**HEBP1 (Heme-binding protein 1) in Macaca mulatta**

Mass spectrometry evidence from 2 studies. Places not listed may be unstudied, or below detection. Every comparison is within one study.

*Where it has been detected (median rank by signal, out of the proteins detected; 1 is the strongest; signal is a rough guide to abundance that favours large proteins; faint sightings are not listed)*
- liver  #620 of 4900 (1 study)
- superior temporal gyrus  #760 of 6000 (1 study)
- adrenal gland  #860 of 7100 (1 study)
- supramarginal gyrus  #830 of 6200 (1 study)
- duodenum  #850 of 5900 (1 study)
- pituitary gland  #1000 of 7200 (1 study)
- aortic arch  #830 of 4800 (1 study)
- lung  #1000 of 6200 (1 study)
- hypothalamus  #1000 of 6100 (1 study)
- frontal pole  #1000 of 6000 (1 study)
- thyroid gland  #960 of 5000 (1 study)
- fallopian tube  #1100 of 6400 (1 study)
- spleen  #1100 of 6400 (1 study)
- ovary  #990 of 4400 (1 study)
- entorhinal cortex  #580 of 1300 (1 study)
- kidney  #1300 of 5900 (1 study)
- ileocecum  #1200 of 5300 (1 study)
- dorsolateral prefrontal cortex  #590 of 1100 (1 study)
- carotid artery  #1200 of 4500 (1 study)
- heart  #1100 of 3300 (1 study)
- primary visual cortex  #660 of 1200 (1 study)
- pancreas  #1400 of 5300 (1 study)
- uterus  #1400 of 4800 (1 study)
- hippocampus  #1500 of 5800 (1 study)
- cecum  #1900 of 6500 (1 study)
- stomach  #2000 of 6600 (1 study)
- thymus  #2200 of 6800 (1 study)
- facial skin  #1600 of 3400 (1 study)
- skin of back  #2200 of 5300 (1 study)
- femoral artery  #2400 of 3500 (1 study)